== Arabidopsis thaliana F9D16.290 (Pectin lyase-like superfamily protein) ==

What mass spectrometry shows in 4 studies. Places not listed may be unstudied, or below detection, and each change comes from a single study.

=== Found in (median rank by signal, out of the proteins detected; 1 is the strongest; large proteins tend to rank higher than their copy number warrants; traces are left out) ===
• leaf trichomes	rank 570 of 940 (1 study)
• seedling	rank 3100 of 6800 (1 study)
• whole plant	rank 4000 of 10000 (1 study)

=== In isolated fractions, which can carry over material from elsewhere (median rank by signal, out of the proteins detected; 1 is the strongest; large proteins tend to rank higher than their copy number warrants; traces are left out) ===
• seed, polysomes	rank 1800 of 6400 (1 study)

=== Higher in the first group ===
• seeds of Arabidopsis thaliana accession Col-0; imbibed (48 h) vs freshly harvested seeds, polysomal fraction: 5.3x (n=3)
• seeds of Arabidopsis thaliana accession Cvi-0 vs seeds of Arabidopsis thaliana accession Col-0; Cvi-0 vs Col-0, freshly harvested seeds, monosomal fraction: 5.9x (n=3)